tal1 – Transaldolase in Schizosaccharomyces pombe

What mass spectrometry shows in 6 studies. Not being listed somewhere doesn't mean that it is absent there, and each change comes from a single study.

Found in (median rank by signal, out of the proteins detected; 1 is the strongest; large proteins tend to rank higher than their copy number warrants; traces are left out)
- cultured cells [no. 66 of 1800 (4 studies, 38 to 100)]

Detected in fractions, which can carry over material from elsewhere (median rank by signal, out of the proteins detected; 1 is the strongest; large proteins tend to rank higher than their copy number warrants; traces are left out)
- cultured cells, culture medium [no. 130 of 2800 (1 study)]

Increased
- Schizosaccharomyces pombe whole-cell lysates; phosphate-free medium for 8 h vs before starvation: 1.4×
- Schizosaccharomyces pombe whole-cell lysates; phosphate-free medium for 12 h vs before starvation: 1.5×
- Schizosaccharomyces pombe whole-cell lysates; phosphate-free medium for 24 h vs before starvation: 1.4×
- culture medium of Schizosaccharomyces pombe cells grown in defined synthetic medium for 12 h; phosphate starvation for 12 h vs phosphate-replete medium: 6.7× (n=3)